Proteins in the culture supernatant of DMSO mock-treated Mycobacterium marinum [1-361 of 1805]

Mycobacterium marinum, a fish pathogen and close relative of M. tuberculosis, was grown with DMSO as the vehicle control in a study of 1,2,4-oxadiazole compounds that disturb ESX-5 type VII secretion. The bacteria were then washed and grown for a day in medium without albumin supplement. Proteins released into the culture medium were precipitated and run on a gel, and the regions above and below 130 kDa were cut out and analysed separately. Type VII (ESX) secretion systems export small ESAT-6-family proteins together with PE, PPE and other substrates across the mycobacterial envelope.

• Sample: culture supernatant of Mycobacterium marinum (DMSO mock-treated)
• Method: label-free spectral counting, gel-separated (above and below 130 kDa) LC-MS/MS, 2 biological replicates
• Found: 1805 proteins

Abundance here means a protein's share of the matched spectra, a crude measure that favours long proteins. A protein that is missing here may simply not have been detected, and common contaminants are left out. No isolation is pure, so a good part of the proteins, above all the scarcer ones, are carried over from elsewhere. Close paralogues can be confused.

ESAT-6-like protein (esxB_1): 1.8%; ESX-1 secretion-associated protein EspB (espB): 1.4%; Phthioceranic/hydroxyphthioceranic acid synthase (mas): 0.91%; Fatty acid synthase Fas (fas): 0.89%; DNA-directed RNA polymerase subunit beta' (rpoC): 0.85%; Elongation factor Tu (tuf): 0.81%; Chaperonin GroEL (groEL2): 0.74%; Probable polyketide synthase Pks5 (pks5): 0.6%; ATP-dependent protease ATP-binding subunit ClpC1 (clpC1): 0.51%; ATP synthase subunit beta (atpD): 0.49%; Polyketide synthase Pks13 (pks13): 0.49%; ESAT-6-like protein (esxA): 0.48%; isocitrate lyase (aceAb): 0.48%; DNA-directed RNA polymerase subunit beta (rpoB): 0.47%; Catalase-peroxidase (katG): 0.47%; ATP synthase subunit alpha (atpA): 0.47%; Conserved hypothetical alanine and proline rich protein (MMAR_5455): 0.46%; Immunogenic protein Mpt64 (mpt64): 0.44%; Phenolphthiocerol synthesis polyketide synthase type I Pks15/1 (pks15/1): 0.43%; Secreted antigen 85-C FbpC (fbpC): 0.43%; DNA-binding protein HupB (hupB): 0.42%; Aconitate hydratase A (acn): 0.39%; Multifunctional 2-oxoglutarate metabolism enzyme (kgd): 0.39%; Secreted antigen 85-A FbpA (fbpA): 0.35%; Exported protease (MMAR_3295): 0.34%; Long-chain-fatty-acid--AMP ligase FadD32 (fadD32): 0.34%.
Conserved hypothetical secreted protein (MMAR_1553): 0.34%; Elongation factor G (fusA): 0.32%; Polyribonucleotide nucleotidyltransferase (pnp): 0.32%; Chaperone protein DnaK (dnaK): 0.31%; Pyruvate carboxylase (pca): 0.3%; Long-chain acyl-CoA synthase (MMAR_2478): 0.3%; Small ribosomal subunit protein bS1 (rpsA): 0.3%; ESX-5 secretion system protein EccC5 (eccC5): 0.29%; N-acetylmuramoyl-L-alanine amidase (MMAR_5233): 0.29%; Chaperonin GroEL (groEL1): 0.28%; Oxidoreductase (MMAR_1179): 0.27%; Phenolpthiocerol synthesis type-I polyketide synthase PpsE (ppsE): 0.27%; phospholipase C (plcB): 0.27%; Peptidyl-prolyl cis-trans isomerase (MMAR_2949): 0.27%; 3-oxoacyl-[acyl-carrier protein] reductase FabG4 (fabG4): 0.27%; Cutinase (cut3): 0.27%; Fatty oxidation protein FadB (fadB): 0.26%; Conserved transmembrane alanine and glycine rich protein (MMAR_1991): 0.26%; Transcriptional regulatory protein, MoxR1 (moxR1): 0.26%; Oxidoreductase (MMAR_0110): 0.25%; Conserved hypothetical transmembrane protein (MMAR_5439): 0.25%; Translation initiation factor IF-2 (infB): 0.25%; Probable ribonucleotide transport ATP-binding protein mkl (mkl): 0.25%; Elongation factor Ts (tsf): 0.25%; Fatty acyl-CoA reductase (MMAR_2366): 0.25%; Dihydrolipoamide acetyltransferase component of pyruvate dehydrogenase complex (sucB): 0.25%.
ATP synthase subunit b-delta (atpFH): 0.25%; DNA-directed RNA polymerase subunit alpha (rpoA): 0.25%; Malate synthase G (glcB): 0.24%; NAD-dependent glutamate dehydrogenase Gdh (gdh): 0.24%; Carbamoyl phosphate synthase large chain (carB): 0.24%; Long-chain-fatty-acid--CoA ligase FadD13 (fadD2): 0.24%; Short-chain type dehydrogenase/reductase (MMAR_0360): 0.24%; Broad-specificity linear acyl-CoA dehydrogenase FadE5 (fadE15): 0.24%; Inv protein (MMAR_2381): 0.23%; Acyl-CoA dehydrogenase FadE4 (fadE4): 0.23%; Glyceraldehyde-3-phosphate dehydrogenase (gap): 0.23%; Chaperone protein HtpG (htpG): 0.22%; Glutamine synthetase (glnA1): 0.22%; Malate dehydrogenase (mdh): 0.22%; D-3-phosphoglycerate dehydrogenase (serA1): 0.22%; Phosphoenolpyruvate carboxykinase [GTP] (pckG): 0.22%; Mycolic acid synthase UmaA (umaA): 0.22%; Propionyl-CoA carboxylase beta chain 5 AccD5 (accD5): 0.21%; Transketolase (tkt): 0.21%; Biotin-dependent acyl-coenzyme A carboxylase alpha3 subunit (accA3): 0.21%; secA1: 0.21%; Citrate synthase (gltA2): 0.21%; ESAT-6-like protein (esxP_2): 0.21%; Ketoacyl reductase (MMAR_2367): 0.21%; S-adenosylmethionine synthase (metK): 0.21%; Large ribosomal subunit protein uL5 (rplE): 0.21%.
Co-chaperonin GroES (groES): 0.21%; Phenolpthiocerol synthesis type-I polyketide synthase PpsC (ppsC): 0.21%; Conserved 35 kDa alanine rich protein (MMAR_1971): 0.21%; Beta-ketoacyl CoA thiolase FadA3 (fadA3): 0.21%; Large ribosomal subunit protein uL2 (rplB): 0.21%; Adenosylhomocysteinase (ahcY): 0.21%; Small ribosomal subunit protein uS7 (rpsG): 0.21%; Broad-specificity linear acyl-CoA dehydrogenase FadE5 (fadE5): 0.21%; Transaldolase (tal): 0.2%; DNA gyrase subunit A (gyrA): 0.2%; Lipoprotein LprO (lprO): 0.2%; Small ribosomal subunit protein uS2 (rpsB): 0.2%; CRP-like cAMP-activated global transcriptional regulator (MMAR_5164): 0.2%; Succinate--CoA ligase [ADP-forming] subunit beta (sucC): 0.2%; phospholipase C (plcB_5): 0.2%; TIGR04255 family protein (MMAR_4849): 0.2%; Fatty acyl-AMP ligase FadD25 (fadD25): 0.19%; Small ribosomal subunit protein uS3 (rpsC): 0.19%; MCE-family lipoprotein LprK (MCE-family lipoprotein Mce1E) (lprK): 0.19%; Peptide synthetase Nrp (Peptide synthase) (MMAR_0368): 0.19%; 3-oxoacyl-[acyl-carrier protein] synthase 2 KasB (kasB): 0.19%; Isocitrate dehydrogenase [NADP] (icd2): 0.19%; MCE-family protein Mce1D (mce1D): 0.18%; Fumarate hydratase class II (fum): 0.18%; Pyruvate dehydrogenase E1 component (aceE): 0.18%; DNA topoisomerase 1 (topA): 0.18%.
ATP synthase gamma chain (atpG): 0.18%; Small ribosomal subunit protein uS4 (rpsD): 0.18%; Probable acyl-CoA dehydrogenase fadE25 (fadE25): 0.18%; Aldehyde dehydrogenase (MMAR_0359): 0.18%; Chaperone protein ClpB (clpB): 0.18%; Iron-regulated heparin binding hemagglutinin HbhA (hbhA): 0.18%; Cell wall synthesis protein Wag31 (wag31): 0.18%; Iron-regulated conserved protein (MMAR_2440): 0.17%; Conserved hypothetical secreted protein (MMAR_1554): 0.17%; Probable copper-exporting P-type ATPase V (MMAR_2536): 0.17%; Aminopeptidase N (pepN): 0.17%; Ferredoxin-dependent glutamate synthase [NADPH] (Large subunit) GltB (gltB): 0.17%; Acetyl-CoA acyltransferase FadA2 (fadA2): 0.17%; PE-PGRS family protein (MMAR_1442): 0.17%; Electron transfer flavoprotein subunit alpha (fixB): 0.17%; Conserved hypothetical membrane protein (MMAR_5443): 0.17%; Beta sliding clamp (dnaN): 0.17%; HpcH/HpaI aldolase/citrate lyase domain-containing protein (MMAR_2331): 0.16%; Phenolpthiocerol synthesis type-I polyketide synthase PpsD (ppsD): 0.16%; MCE-family protein Mce1B (mce1B): 0.16%; RNA polymerase sigma factor SigA (sigA): 0.16%; Acyl carrier protein (acpM): 0.16%; 3-oxoacyl-[acyl-carrier protein] synthase 1 KasA (kasA): 0.16%; ESAT-6-like protein (esxN_1): 0.16%; Polyketide synthase, Pks12 (pks12): 0.15%; Small ribosomal subunit protein uS5 (rpsE): 0.15%.
Probable aldehyde dehydrogenase (putA_1): 0.15%; Conserved secreted protein (MMAR_0777): 0.15%; Alanine and proline-rich secreted protein Apa (apa): 0.15%; Large ribosomal subunit protein uL3 (rplC): 0.15%; Cutinase (cut4): 0.15%; Iron-sulphur-binding reductase (MMAR_0611): 0.15%; MCE-family protein Mce1C (mce1C): 0.15%; Dihydrolipoyl dehydrogenase (lpd): 0.15%; Phenolpthiocerol synthesis type-I polyketide synthase PpsA (ppsA): 0.15%; Phosphoglycerate kinase (pgk): 0.15%; Diacylglycerol O-acyltransferase (MMAR_5271): 0.15%; Secreted proline rich protein Mtc28 (mtc28): 0.15%; Conserved membrane protein (MMAR_1670): 0.15%; Fructose-bisphosphate aldolase (fba): 0.14%; Conserved secreted protein (MMAR_2586): 0.14%; ESX-1 secretion-associated protein EspF (MMAR_5440): 0.14%; Polyphosphate kinase (ppk): 0.14%; Chitinase/cellulase (MMAR_2951): 0.14%; D-alanyl-D-alanine carboxypeptidase DacB (dacB): 0.14%; Conserved hypothetical alanine rich secreted protein (MMAR_5453): 0.14%; Enolase (eno): 0.14%; Succinate-semialdehyde dehydrogenase [NADP+] dependent (SsdH) GabD1 (gabD1): 0.14%; Small ribosomal subunit protein uS8 (rpsH): 0.14%; Beta-lactamase (MMAR_1674): 0.14%; Large ribosomal subunit protein bL12 (rplL): 0.14%; Large ribosomal subunit protein uL10 (rplJ): 0.14%.
Indole-3-glycerol phosphate synthase (trpC): 0.14%; Transcription termination factor Rho (rho): 0.14%; DUF403 domain-containing protein (MMAR_3731): 0.14%; Ketol-acid reductoisomerase (NADP(+)) (ilvC): 0.13%; Conserved lipoprotein LprF (lprF): 0.13%; Iron-regulated short-chain dehydrogenase/reductase (MMAR_1333): 0.13%; Glycosyl hydrolase (MMAR_4371): 0.13%; Acyl-CoA dehydrogenase FadE2 (fadE2): 0.13%; phospholipase C (plcB_4): 0.13%; Energy-dependent translational throttle protein EttA (ettA): 0.13%; Cytochrome bc1 complex Rieske iron-sulfur subunit (qcrA): 0.13%; Succinate--CoA ligase [ADP-forming] subunit alpha (sucD): 0.13%; Short-chain type dehydrogenase/reductase (MMAR_4195): 0.13%; Soluble secreted antigen MPT53 (dsbF): 0.12%; Short-chain type dehydrogenase/reductase (MMAR_3856): 0.12%; Large ribosomal subunit protein uL1 (rplA): 0.12%; Integration host factor (mihF): 0.12%; Putative acyl-[acyl-carrier-protein] desaturase DesA1 (desA1): 0.12%; Alanine--tRNA ligase (alaS): 0.12%; Ribonuclease E (rne): 0.12%; Methyltransferase (MMAR_1766): 0.12%; Acyl-CoA:diacylglycerol acyltransferase (MMAR_0858): 0.12%; Trigger factor (tig): 0.12%; 3-hydroxybutyryl-CoA dehydrogenase (fadB2): 0.12%; Conserved transcriptional regulator (MMAR_5241): 0.12%; Short-chain type dehydrogenase/reductase (MMAR_1952): 0.12%.
DUF1490 domain-containing protein (MMAR_2537): 0.12%; Beta-lactamase (blaC): 0.12%; Conserved exported protein (MMAR_0559): 0.12%; MCE-family protein Mce1F (mce1F): 0.12%; O-acetylhomoserine sulfhydrylase MetC (metC): 0.12%; cytochrome-c oxidase (ctaC): 0.12%; Electron transfer flavoprotein subunit beta (fixA): 0.12%; UDP-glucose 6-dehydrogenase, UdgL (udgL): 0.12%; Large ribosomal subunit protein uL4 (rplD): 0.11%; Coenzyme F420-dependent oxidoreductase (MMAR_0154): 0.11%; Acyl-CoA synthetase (fadD15_1): 0.11%; Conserved lipoprotein LprG (lprG): 0.11%; Ketoacyl reductase (MMAR_0254): 0.11%; Small ribosomal subunit protein uS13 (rpsM): 0.11%; Ribose-phosphate pyrophosphokinase (prsA): 0.11%; Transglutaminase family protein (MMAR_2165): 0.11%; Serine protease PepD (pepD): 0.11%; Phosphate-binding protein (phoS2): 0.11%; Phosphoribosylformylglycinamidine synthase subunit PurL (purL): 0.11%; Multimeric flavodoxin WrbA (wrbA): 0.11%; Cell division ATP-binding protein FtsE (ftsE): 0.11%; ATP synthase subunit b (atpF): 0.11%; Putative citrate synthase 2 (citA): 0.11%; Acyl-[acyl-carrier protein] desaturase DesA2 (desA2): 0.11%; Long-chain-fatty-acid--CoA ligase FadD15 (fadD15): 0.11%; Peptidyl-prolyl cis-trans isomerase (ppiA): 0.11%.
PE family protein (MMAR_2894): 0.11%; Serine protease HtrA (DegP protein) (htrA): 0.11%; Pyridoxal 5'-phosphate synthase subunit PdxS (snzP): 0.11%; Signal recognition particle protein (ffh): 0.11%; Acetolactate synthase small subunit (ilvN): 0.11%; MCE-family protein Mce1A (mce1A): 0.11%; Enoyl-[acyl-carrier-protein] reductase [NADH] (inhA): 0.11%; Conserved hypothetical secreted protein (MMAR_0695): 0.11%; Enoyl-CoA hydratase EchA19 (echA1): 0.11%; Short-chain type dehydrogenase/reductase (MMAR_4307): 0.11%; Conserved membrane protein (MMAR_2647): 0.11%; Small ribosomal subunit protein uS9 (rpsI): 0.11%; 4-aminobutyrate aminotransferase (gabT): 0.11%; Nucleoid-associated protein EspR (MMAR_5399): 0.1%; Fructose-1,6-bisphosphatase (glpX): 0.1%; Leucine--tRNA ligase (leuS): 0.1%; Bacterioferritin (bfrA): 0.1%; Conserved hypothetical alanine and proline rich membrane protein (MMAR_5451): 0.1%; Large ribosomal subunit protein uL14 (rplN): 0.1%; Two-component transcriptional regulator TrcR (trcR): 0.1%; Beta-carbonic anhydrase 1 (MMAR_4135): 0.1%; Circularly permuted ATPgrasp domain-containing protein (MMAR_3732): 0.1%; NADH-quinone oxidoreductase subunit B (nuoB): 0.1%; Succinate dehydrogenase flavoprotein subunit (sdhA): 0.1%; Acyl-CoA thiolase FadA (fadA): 0.1%; Conserved hypothetical membrane protein (MMAR_1665): 0.1%.
Inosine-5'-monophosphate dehydrogenase (guaB2): 0.1%; ESX-5 secretion system ATPase EccB5 (eccB5): 0.099%; Triosephosphate isomerase (tpiA): 0.099%; Fatty-acid-CoA ligase FadD6 (fadD6): 0.099%; Conserved membrane protein (MMAR_0502): 0.099%; 6-phosphogluconate dehydrogenase, decarboxylating (gnd1): 0.099%; NADH-quinone oxidoreductase (nuoG): 0.099%; Conserved protein (MMAR_0022): 0.098%; NADP-dependent oxidoreductase domain-containing protein (MMAR_3520): 0.098%; Type 1 encapsulin shell protein (cfp29): 0.098%; Conserved hypothetical secreted protein (MMAR_3652): 0.098%; Conserved short-chain dehydrogenase (MMAR_2623): 0.098%; AB hydrolase-1 domain-containing protein (MMAR_4245): 0.097%; Conserved membrane protein (MMAR_1747): 0.097%; DNA polymerase I (polA): 0.097%; Aldo-keto reductase MMAR_1744 (MMAR_1744): 0.097%; Sulfurtransferase (cysA2): 0.096%; Exported alanine and valine rich protein (MMAR_2047): 0.096%; Succinate dehydrogenase (Iron-sulfur subunit), SdhA_1 (sdhA_1): 0.096%; Conserved hypothetical transmembrane protein (MMAR_5445): 0.096%; Putative succinate-semialdehyde dehydrogenase [NADP(+)] 2 (gabD2): 0.096%; Major secreted immunogenic protein Mpt70 (mpt70): 0.096%; D-alanyl-D-alanine dipeptidase (lpqR): 0.096%; PE-PGRS family protein (MMAR_2459): 0.096%; PPE family protein (MMAR_3661): 0.095%; Conserved lipoprotein LppX (lppX): 0.095%.
Enoyl-CoA hydratase, EchA3 (echA3): 0.094%; Carbonic anhydrase (MMAR_5088): 0.094%; Secreted antigen 85-C FbpC_2 (fbpC_2): 0.094%; Ketoreductase (MMAR_1758): 0.094%; Ribosome-recycling factor (frr): 0.094%; Phospho-2-dehydro-3-deoxyheptonate aldolase (aroG): 0.094%; PPE family protein (MMAR_1129): 0.093%; Large ribosomal subunit protein bL19 (rplS): 0.093%; Acyl-CoA dehydrogenase FadE6 (fadE6): 0.092%; Conserved membrane protein (MMAR_0543): 0.092%; Non-ribosomal peptide synthetase (MMAR_3176): 0.092%; Conserved hypothetical secreted protein (MMAR_4124): 0.092%; Homoserine dehydrogenase (thrA): 0.092%; Conserved protein (MMAR_2943): 0.092%; acetolactate synthase (ilvX): 0.092%; Conserved protein (MMAR_1215): 0.09%; Small ribosomal subunit protein uS10 (rpsJ): 0.09%; Conserved hypothetical secreted protein (MMAR_3963): 0.09%; Methoxy mycolic acid synthase 4, MmaA4 (mmaA4): 0.09%; Oxidoreductase (MMAR_2648): 0.09%; Conserved membrane protein (MMAR_4943): 0.09%; Biotin-dependent acetyl-/propionyl-coenzyme A carboxylase beta6 subunit (accD6): 0.089%; Putative succinate-semialdehyde dehydrogenase [NADP(+)] 2 (MMAR_2610): 0.089%; Acetyl-coenzyme A synthetase (acs): 0.089%; Large ribosomal subunit protein uL13 (rplM): 0.089%; Conserved membrane protein (MMAR_2802): 0.088%.
Methyltransferase (MMAR_2078): 0.088%; Conserved transmembrane protein (MMAR_2179): 0.088%; DUF1490 domain-containing protein (MMAR_1430): 0.088%; Methoxy mycolic acid synthase 3, MmaA3 (mmaA3): 0.087%; Cyanophycin synthetase (MMAR_2406): 0.087%; Bifunctional membrane-associated penicillin-binding protein 1A/1B PonA2 (ponA2): 0.087%; Acyl-CoA dehydrogenase FadE19 (fadE19): 0.087%; Phytoene synthase, CrtB (crtB): 0.086%; Isocitrate lyase (icl): 0.086%; Mycolic acid synthase PcaA (pcaA): 0.085%; ESX-1 secretion-associated protein A, EspA (espA): 0.085%; Lipoprotein, LprL (lprL): 0.085%; Large ribosomal subunit protein uL15 (rplO): 0.085%; Acyl-CoA:diacylglycerol acyltransferase (fbpB): 0.085%; Superoxide dismutase (sodA): 0.084%; Conserved lipoprotein, LpqD (lpqD): 0.084%; Uncharacterized protein (MMAR_0896): 0.084%; Uncharacterized protein (MMAR_0103): 0.084%; Glycine--tRNA ligase (glyS): 0.083%; DNA gyrase subunit B (gyrB): 0.082%; M23ase beta-sheet core domain-containing protein (MMAR_3448): 0.082%; Conserved membrane protein (MMAR_0476): 0.081%; Oxidoreductase (MMAR_2627): 0.081%; Adenylate kinase (adk): 0.081%; Decaprenylphosphoryl-2-keto-beta-D-erythro-pentose reductase (MMAR_5353): 0.08%; Conserved transmembrane ATP-binding protein ABC transporter (MMAR_2612): 0.08%.
Probable enoyl-CoA hydratase echA8 (echA8): 0.079%; Argininosuccinate synthase (argG): 0.079%; Bifunctional transmembrane phospholipid biosynthesis enzyme PlsC (plsC): 0.079%; Aminobenzoate oxygenase (MMAR_0574): 0.079%; Conserved membrane protein (MMAR_5172): 0.078%; Mycobacterial invasion and intracellular persistence protein, IipA (iipA): 0.078%; Large ribosomal subunit protein uL6 (rplF): 0.078%; UPF0336 protein MMAR_0970 (MMAR_0970): 0.078%; Tryptophan synthase alpha chain (trpA): 0.078%; histidine kinase (MMAR_1165): 0.078%; Thioredoxin reductase (trxB2): 0.078%; NAD(P) transhydrogenase subunit alpha part 1 (pntAa): 0.078%; non-specific serine/threonine protein kinase (pknH): 0.078%; Glutamate--tRNA ligase (gltX): 0.077%; Large ribosomal subunit protein uL11 (rplK): 0.077%; Probable cold shock protein A (cspA_1): 0.077%; Nitrate/nitrite response regulator protein NarL (narL): 0.076%; Phosphoserine aminotransferase (serC): 0.076%; Ferredoxin reductase (MMAR_1017): 0.076%; Cell division protein FtsZ (ftsZ): 0.075%; Probable cytosol aminopeptidase (pepA): 0.075%; Transcriptional regulatory protein (Probably TetR-family) (MMAR_4335): 0.075%; Nucleoid-associated protein Lsr2 (lsr2): 0.075%; Nucleoside diphosphate kinase (ndk): 0.074%; Serine hydroxymethyltransferase (glyA1): 0.074%; Conserved protein (MMAR_1537): 0.073%.
Small ribosomal subunit protein bS18A (rpsR1): 0.073%; Transcriptional regulatory protein (MMAR_4752): 0.073%; Pup--protein ligase (pafA): 0.073%; Arylsulfatase AtsD_2 (atsD_2): 0.073%; Nitroreductase (MMAR_4178): 0.073%; Diacylglycerol O-acyltransferase (MMAR_2231): 0.072%; Glucose-6-phosphate 1-dehydrogenase (zwf2): 0.072%; Large ribosomal subunit protein uL18 (rplR): 0.072%; Aspartokinase (ask): 0.072%; Superoxide dismutase [Cu-Zn] (sodC): 0.072%; Small ribosomal subunit protein bS16 (rpsP): 0.072%; Conserved hypothetical secreted protein (MMAR_3540): 0.072%; ESX-5 secretion-associated protein EspG5 (espG5): 0.071%; Probable acetyl-CoA acetyltransferase (fadA4): 0.071%; Small ribosomal subunit protein uS15 (rpsO): 0.071%; Transcriptional regulator (MMAR_3726): 0.071%; Conserved protein (MMAR_4654): 0.071%; Inosine-5'-monophosphate (Imp) dehydrogenase, GuaB3 (guaB3): 0.07%; D-alpha-D-mannose-1-phosphate guanylyltransferase ManB (manB): 0.07%; DNA-binding response regulator MtrA (mtrA): 0.07%; Pyridoxamine 5'-phosphate oxidase N-terminal domain-containing protein (MMAR_3036): 0.069%; Conserved protein (MMAR_0969): 0.069%; Enoyl-CoA hydratase EchA6 (echA6): 0.069%.

Classic secreted mycobacterial proteins rank high: the ESAT-6-family proteins EsxB and EsxA, the ESX-1 substrate EspB, Mpt64 and antigen 85 A and C. Abundant cytoplasmic proteins such as elongation factor Tu, GroEL2, RNA polymerase and large polyketide and fatty acid synthases also appear, which points to some release of cell contents into the medium. Very large proteins are likely over-represented, because the high-mass gel region was analysed on its own and spectral counts rise with protein length.